== 1-(5-phosphoribosyl)-5-[(5-phosphoribosylamino)methylideneamino] imidazole-4-carboxamide isomerase (hisA) in Bacteroides thetaiotaomicron ==

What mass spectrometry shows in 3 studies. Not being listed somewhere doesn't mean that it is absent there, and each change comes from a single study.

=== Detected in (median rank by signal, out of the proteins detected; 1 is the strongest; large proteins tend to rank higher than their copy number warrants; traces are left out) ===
- cultured cells (Bacteroides thetaiotaomicron with Agathobacter rectalis) [rank 1300 of 2000 (1 study)]
- cultured cells [rank 1400 of 2000 (3 studies, 600 to 1500)]

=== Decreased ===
- rokA deletion in ppGpp0 background vs ppGpp0 alone, in whole cells of Bacteroides thetaiotaomicron VPI-5482: 1.7× (n=6)